## Top2b DNA topoisomerase 2-beta, Mus musculus (entries 1 to 214 of 428)

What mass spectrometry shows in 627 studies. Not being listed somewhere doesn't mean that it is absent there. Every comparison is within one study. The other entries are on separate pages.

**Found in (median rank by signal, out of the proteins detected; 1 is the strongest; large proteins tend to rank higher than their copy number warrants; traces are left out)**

- spinal cord stem cell cultures | rank 52 of 4900 (1 study)
- B cells | rank 63 of 6000 (3 studies, 56 to 110)
- dendritic cells | rank 32 of 560 (1 study)
- colon epithelium (Mus musculus with Citrobacter rodentium) | rank 110 of 6300 (1 study)
- cortical neurons (Mus musculus with West Nile virus) | rank 97 of 4800 (1 study)
- lymph node T cells | rank 120 of 7000 (1 study)
- spleen B cells | rank 110 of 5900 (2 studies)
- forebrain | rank 120 of 7600 (1 study)
- bone marrow pro/pre-B cells | rank 96 of 4200 (1 study)
- naive CD8+ T cells | rank 120 of 4700 (2 studies, 110 to 120)
- NSC-34 cells | rank 160 of 6300 (1 study)
- T-cell blasts | rank 140 of 4100 (1 study)
- cortical astrocytes | rank 180 of 6500 (1 study)
- lung fibroblasts | rank 200 of 7100 (1 study)
- naive CD4+ T cells | rank 180 of 3800 (3 studies, 130 to 260)
- MH22a cells | rank 230 of 6300 (1 study)
- T cells | rank 220 of 5100 (4 studies, 30 to 910)
- activated CD4+ T cells | rank 210 of 4600 (2 studies)
- neocortex | rank 220 of 5100 (1 study)
- glomeruli | rank 320 of 9700 (1 study)
- blood basophils | rank 200 of 3700 (1 study)
- alveolar type 2 cells | rank 200 of 3700 (1 study)
- LLC cells | rank 250 of 5500 (1 study)
- skin fibroblasts | rank 260 of 5400 (1 study)
- B16-F10 cells | rank 300 of 7400 (1 study)
- cortical cultures (Mus musculus with Human alphaherpesvirus 1) | rank 230 of 4100 (1 study)
- neural retina | rank 290 of 6200 (2 studies, 110 to 470)
- liver sinusoidal endothelial cells | rank 300 of 6500 (1 study)
- spinal cord neural stem cells | rank 280 of 5400 (1 study)
- mesangial cells | rank 220 of 3500 (1 study)
- cortical projection neurons | rank 150 of 1400 (1 study)
- CD4+ T cells | rank 310 of 6100 (9 studies, middle half 180 to 340)
- B16 cells | rank 300 of 5600 (1 study)
- Th2 cells | rank 350 of 7200 (2 studies, 280 to 420)
- activated B cells | rank 370 of 7800 (2 studies, 210 to 530)
- preMegE bone marrow progenitors | rank 280 of 4200 (1 study)
- N9 microglia | rank 390 of 6300 (1 study)
- thymus | rank 430 of 7900 (2 studies, 400 to 470)
- CD8+ T cells | rank 400 of 6600 (13 studies, middle half 240 to 1100)
- gastric epithelial cells | rank 340 of 4400 (1 study)
- neural stem cells | rank 300 of 3400 (3 studies, 240 to 1500)
- ML-1 cells | rank 440 of 7000 (1 study)
- embryo head | rank 460 of 7400 (1 study)
- glomerular endothelial cells | rank 340 of 4000 (1 study)
- preCFU-E bone marrow progenitors | rank 360 of 4400 (1 study)
- fibroblasts | rank 440 of 6400 (2 studies, 110 to 770)
- hepatoma cells | rank 520 of 8600 (1 study)
- Th17 cells | rank 390 of 4600 (2 studies, 83 to 690)
- inhibitory forebrain neurons | rank 360 of 3800 (1 study)
- blood progenitor cells | rank 530 of 8300 (1 study)
- lineage-negative bone marrow cells | rank 370 of 4000 (1 study)
- neural progenitor cells | rank 380 of 4000 (2 studies, 230 to 530)
- cortical neurons | rank 420 of 4900 (9 studies, middle half 97 to 700)
- γδT17 cells | rank 490 of 6100 (1 study)
- cortical thymic epithelial cells | rank 340 of 2900 (1 study)
- Hoxb8-FL cells | rank 330 of 2600 (1 study)
- peritoneal mast cells | rank 490 of 4700 (1 study)
- podocytes | rank 550 of 5500 (2 studies, 290 to 810)
- E0771 cells | rank 640 of 6000 (1 study)
- preosteoclasts | rank 630 of 5600 (1 study)
- induced regulatory T cells | rank 520 of 3800 (1 study)
- natural killer cells | rank 580 of 4600 (2 studies, 330 to 830)
- bone marrow inflammatory monocytes | rank 700 of 6700 (1 study)
- mixed forebrain culture | rank 500 of 3300 (1 study)
- lung neutrophils | rank 550 of 4000 (2 studies, 510 to 600)
- spleen | rank 710 of 6300 (12 studies, middle half 410 to 1500)
- cortical cultures | rank 460 of 2700 (2 studies, 260 to 660)
- anterior presomitic mesoderm | rank 780 of 7500 (1 study)
- diaphragm | rank 710 of 6100 (1 study)
- cytotoxic T cells | rank 740 of 6600 (5 studies, 440 to 790)
- heart left ventricle | rank 650 of 5000 (3 studies, 350 to 2700)
- tail tendon | rank 450 of 2300 (1 study)
- submandibular gland | rank 590 of 3900 (1 study)
- Hoxb8 progenitor cells | rank 660 of 4800 (1 study)
- somites | rank 830 of 7500 (1 study)
- marginal zone B cells | rank 670 of 4900 (1 study)
- splenic marginal zone B cells | rank 680 of 4900 (1 study)
- lung tumor | rank 690 of 5000 (2 studies, 140 to 1200)
- spermatocytes | rank 810 of 7000 (1 study)
- peritoneal exudate cells | rank 670 of 4700 (1 study)
- bone marrow neutrophils | rank 600 of 3700 (4 studies, 450 to 950)
- pancreatic epithelial cells | rank 720 of 5400 (1 study)
- colon epithelial cells | rank 680 of 4700 (5 studies, 160 to 2500)
- thalamus | rank 930 of 8800 (1 study)
- rod photoreceptors | rank 320 of 1100 (1 study)
- retina | rank 550 of 3000 (16 studies, middle half 240 to 1000)
- back skin | rank 610 of 3600 (1 study)
- cardiac outflow tract | rank 800 of 6200 (1 study)
- head | rank 780 of 5800 (1 study)
- kidney glomerulus | rank 960 of 8800 (1 study)
- AML cells | rank 780 of 5600 (1 study)
- intestinal organoids | rank 710 of 4600 (3 studies, 710 to 1500)
- primary neurons | rank 1000 of 9200 (1 study)
- hematopoietic progenitor cells | rank 860 of 6600 (1 study)
- posterior presomitic mesoderm | rank 930 of 7400 (1 study)
- forepaw | rank 640 of 3500 (1 study)
- bone marrow monocytes | rank 700 of 4100 (1 study)
- alveolar macrophages | rank 700 of 4000 (1 study)
- colon (Mus musculus with Citrobacter rodentium) | rank 770 of 4700 (1 study)
- sublingual gland | rank 700 of 3900 (1 study)
- hematopoietic stem cells | rank 450 of 1500 (3 studies, 310 to 490)
- LM3 cells | rank 880 of 5800 (1 study)
- muscle satellite cells | rank 610 of 2700 (1 study)
- forebrain excitatory neurons | rank 810 of 4700 (1 study)
- cerebral microvessels | rank 570 of 2300 (1 study)
- cardiomyocytes | rank 910 of 5800 (2 studies, 900 to 910)
- muscle stem cells | rank 920 of 5900 (2 studies, 610 to 1200)
- primary myoblasts | rank 860 of 5000 (2 studies, 500 to 1200)
- splenic CD4+ T cells | rank 500 of 1700 (1 study)
- MutuDC cells | rank 1000 of 6400 (1 study)
- distal colon | rank 980 of 6000 (1 study)
- neuroblastoma tumor | rank 1200 of 8200 (2 studies, 500 to 1800)
- Neuro-2a cells | rank 1100 of 6900 (3 studies, 990 to 1700)
- C2C12 cells | rank 1000 of 6100 (2 studies, 820 to 1200)
- tenocytes | rank 1000 of 6200 (1 study)
- spinal cord macrophages | rank 1200 of 8400 (1 study)
- synovial fluid cells | rank 730 of 3100 (1 study)
- Ba/F3 cells | rank 950 of 4900 (3 studies, 310 to 990)
- lymph node fibroblastic reticular cells | rank 720 of 2800 (1 study)
- dentate gyrus granule cell layer | rank 850 of 3700 (1 study)
- proximal colon | rank 1100 of 5900 (1 study)
- intestinal crypt (Paneth cell-enriched) | rank 440 of 1000 (1 study)
- cone photoreceptors | rank 470 of 1100 (1 study)
- dorsal root ganglion macrophages | rank 610 of 1900 (1 study)
- paw skin | rank 1200 of 6900 (2 studies, 1200 to 1300)
- ileum | rank 910 of 3800 (2 studies, 910 to 920)
- Hoxb8-derived neutrophils | rank 930 of 3900 (1 study)
- RAW264.7 cells | rank 1000 of 4900 (5 studies, 890 to 1800)
- hippocampal neurons | rank 1300 of 7300 (2 studies, 1200 to 1300)
- blood myeloid cells | rank 1200 of 6000 (1 study)
- pericytes | rank 1100 of 5000 (1 study)
- TtT/GF cells | rank 710 of 2000 (1 study)
- lung | rank 1200 of 5400 (16 studies, middle half 760 to 1700)
- astrocytes | rank 1300 of 6800 (2 studies, 500 to 2200)
- MEF cells | rank 1200 of 5100 (1 study)
- ovary | rank 1300 of 6900 (2 studies, 490 to 2200)
- mIMCD-3 cells | rank 1100 of 4700 (1 study)
- IMG microglial cells | rank 1400 of 7700 (2 studies, 1400 to 1500)
- embryo | rank 1300 of 5700 (1 study)
- glomerulus | rank 1100 of 4200 (5 studies, 530 to 1700)
- C2C12 myotubes | rank 1200 of 5400 (2 studies, 880 to 1600)
- back skin dermis | rank 740 of 1900 (1 study)
- bone marrow | rank 1100 of 4400 (4 studies, 820 to 3400)
- ear dermis | rank 760 of 2000 (1 study)
- pre-B cells | rank 940 of 3000 (2 studies, 540 to 1300)
- fetal liver HSPCs | rank 1100 of 3800 (1 study)
- small intestine | rank 1300 of 6000 (2 studies, 1200 to 1500)
- heart endothelial cells | rank 500 of 820 (1 study)
- splenic red pulp macrophages | rank 1400 of 6400 (1 study)
- embryonic fibroblasts | rank 1300 of 5300 (24 studies, middle half 950 to 1700)
- cerebellum | rank 1300 of 5500 (9 studies, middle half 1300 to 1600)
- hippocampal slice culture | rank 750 of 1800 (1 study)
- macrophages | rank 1300 of 5500 (2 studies, 1300 to 1400)
- LSK hematopoietic stem and progenitor cells | rank 700 of 1500 (1 study)
- prefrontal cortex | rank 1400 of 5600 (4 studies, 690 to 1900)
- spermatogonia | rank 1600 of 7300 (1 study)
- intestinal villus | rank 600 of 1000 (1 study)
- CLU177 cells | rank 1200 of 4100 (1 study)
- skin | rank 980 of 2600 (4 studies, 430 to 1200)
- intestinal crypts | rank 1200 of 3800 (2 studies, 600 to 1700)
- intestinal epithelial cells | rank 1600 of 7300 (1 study)
- leukemia stem cells | rank 1500 of 6100 (2 studies, 1200 to 1800)
- activated splenocytes | rank 1400 of 5000 (1 study)
- lens | rank 1100 of 3100 (2 studies, 440 to 1700)
- liver-recruited macrophages | rank 1300 of 4600 (1 study)
- calvarial osteoblasts | rank 1400 of 4800 (1 study)
- subcutaneous adipose tissue | rank 1800 of 8700 (1 study)
- bone marrow-derived macrophages | rank 1500 of 6100 (9 studies, middle half 1100 to 1800)
- cortical GFP-negative cells | rank 1200 of 3900 (2 studies, 1200 to 1300)
- jejunum | rank 1500 of 5400 (3 studies, 750 to 1700)
- thoracic aorta | rank 1800 of 7900 (1 study)
- bone marrow-derived dendritic cells (Mus musculus with Murine coronavirus) | rank 1000 of 2600 (1 study)
- tendon | rank 1100 of 3000 (2 studies, 510 to 1700)
- testis | rank 1600 of 6600 (6 studies, 640 to 4200)
- GT1-7 cells | rank 1300 of 4200 (1 study)
- AML12 cells | rank 1300 of 4100 (3 studies, 440 to 1500)
- intestine | rank 1600 of 6000 (4 studies, 490 to 3100)
- aortic root | rank 1000 of 2400 (1 study)
- visceral adipose tissue | rank 2000 of 8700 (1 study)
- lung adenocarcinoma cells | rank 1600 of 5500 (1 study)
- NIH-3T3 cells | rank 1500 of 5300 (6 studies, 640 to 1800)
- brain | rank 1600 of 5700 (32 studies, middle half 700 to 2600)
- middle cerebral artery | rank 700 of 1100 (1 study)
- retinal progenitor cells | rank 1500 of 4700 (1 study)
- pancreatic cancer organoids | rank 1500 of 5100 (1 study)
- peritoneal macrophages | rank 1800 of 6800 (1 study)
- Y1 cells | rank 1300 of 3400 (1 study)
- stomach | rank 1900 of 7700 (3 studies, 1400 to 2000)
- hepatocytes | rank 1600 of 5300 (4 studies, 580 to 2600)
- bEnd.3 cells | rank 1600 of 5300 (2 studies, 620 to 2600)
- nucleus pulposus | rank 1500 of 4300 (1 study)
- Paneth cells | rank 1500 of 4600 (1 study)
- cardiac endothelial cells | rank 1100 of 2100 (1 study)
- activated T cells | rank 1100 of 2300 (1 study)
- large intestine | rank 2000 of 7300 (1 study)
- small intestine epithelium | rank 1500 of 4200 (2 studies, 1200 to 1800)
- Paneth cells (Mus musculus with Salmonella enterica) | rank 1600 of 4600 (1 study)
- forearm bone | rank 1900 of 6400 (1 study)
- cortico-hippocampal neurons | rank 1500 of 4000 (1 study)
- calvaria | rank 1600 of 4600 (1 study)
- liver endothelial cells | rank 1600 of 4100 (1 study)
- cancer-associated fibroblasts | rank 1800 of 5500 (1 study)
- cecal submucosal edema | rank 1100 of 2100 (1 study)
- immortalized bone marrow-derived macrophages | rank 1900 of 5700 (2 studies, 1800 to 1900)
- colon | rank 1600 of 3900 (9 studies, middle half 1400 to 1600)
- osteoclasts | rank 1500 of 3400 (1 study)
- pelvis | rank 2000 of 6100 (1 study)
- immortalized macrophages | rank 1800 of 4900 (1 study)
- Hoxb8-derived macrophages | rank 1800 of 5100 (2 studies, 1600 to 2000)
- cecum | rank 1600 of 4200 (1 study)
- muscle | rank 1500 of 3500 (2 studies, 810 to 2200)
- mast cells | rank 2100 of 6600 (1 study)
- brain endothelial cells | rank 1500 of 3700 (6 studies, 600 to 2500)
- J774A.1 cells | rank 2000 of 5900 (1 study)